## Equus caballus S100A1, Protein S100

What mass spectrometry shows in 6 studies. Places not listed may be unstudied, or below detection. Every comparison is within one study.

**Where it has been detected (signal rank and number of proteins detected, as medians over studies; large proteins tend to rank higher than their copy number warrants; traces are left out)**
  articular cartilage — rank 84 of 3000 (1 study)
  right ventricle — rank 260 of 4600 (1 study)
  endometrium — rank 200 of 2000 (1 study)
  left atrium — rank 270 of 3800 (2 studies, 200 to 340)
  right atrium — rank 360 of 3900 (2 studies, 350 to 370)
  left ventricle — rank 470 of 3600 (2 studies, 360 to 580)
  dental pulp — rank 240 of 880 (1 study)
  deep digital flexor tendon — rank 650 of 3900 (1 study)
  superficial digital flexor tendon — rank 1100 of 4600 (1 study)

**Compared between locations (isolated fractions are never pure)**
  deep digital flexor tendon vs common digital extensor tendon — Equus caballus — 11× higher (n=19)
  superficial digital flexor tendon vs common digital extensor tendon — Equus caballus — 5.3× higher (n=19)